# Rhodotorula toruloides Protein polybromo-1 (RHTO_00180)

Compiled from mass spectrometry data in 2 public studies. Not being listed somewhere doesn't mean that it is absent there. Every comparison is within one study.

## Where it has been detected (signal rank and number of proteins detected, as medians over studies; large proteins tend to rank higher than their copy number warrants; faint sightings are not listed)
• cultured cells | #580 of 3100 (1 study)

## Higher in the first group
• xylose vs glucose as sole carbon source, in Rhodotorula toruloides CBS 14 cells grown in batch bioreactor cultures under nitrogen limitation: 1.5-fold (n=3)
• 120 h stationary phase vs 48 h exponential phase, in Rhodotorula toruloides cells grown on xylose in batch bioreactors: 2.4-fold (n=3)
• 168 h late stationary phase vs 48 h exponential phase, in Rhodotorula toruloides cells grown on xylose in batch bioreactors: 3.3-fold (n=3)